Tsen34 – tRNA-splicing endonuclease subunit Sen34, Rattus norvegicus

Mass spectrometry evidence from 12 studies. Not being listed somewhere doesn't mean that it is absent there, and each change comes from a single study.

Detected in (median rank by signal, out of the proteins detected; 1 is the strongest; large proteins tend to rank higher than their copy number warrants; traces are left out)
  INS-1E cells: rank 3000 of 10000 (1 study)
  PC12 cells: rank 2100 of 3700 (2 studies, 1700 to 2500)
  RCS cells: rank 2100 of 3400 (1 study)
  heart primordium: rank 3100 of 7200 (1 study)
  astrocytes: rank 2400 of 3700 (1 study)
  INS-1 cells: rank 2900 of 5000 (1 study)
  primitive heart tube: rank 3500 of 7100 (1 study)
  cultured neuronal cells: rank 3500 of 6300 (1 study)
  kidney: rank 5100 of 7600 (2 studies, 4900 to 5200)

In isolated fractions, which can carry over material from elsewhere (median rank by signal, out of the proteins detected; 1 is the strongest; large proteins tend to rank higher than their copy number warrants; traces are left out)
  INS-1E cells, cytoplasm: rank 1800 of 6800 (1 study)

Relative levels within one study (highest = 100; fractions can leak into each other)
  fractions of INS-1E cells: cytoplasm 100, whole 47, nucleus 13, membranes 13

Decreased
  angiotumoroid (tumor cells plus microvascular fragments) vs tumor cell spheroid [angiotumoroids of primary rat breast tumor cells co-cultured with adipose-derived microvascular fragments in low-attachment culture vs spheroids of primary rat breast tumor cells grown in low-attachment culture]: 2.2-fold (n=4)
  thapsigargin 200 nM (24 h) vs untreated [rat INS-1E insulinoma cells]: 1.3-fold (n=2)

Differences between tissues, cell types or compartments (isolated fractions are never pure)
  cytoplasm vs total lysate [Rattus norvegicus INS-1E cells]: 1.6-fold higher (n=3)
  membrane fraction vs total lysate [Rattus norvegicus INS-1E cells]: 4.4-fold lower (n=3)
  nucleus vs total lysate [Rattus norvegicus INS-1E cells]: 3.6-fold lower (n=3)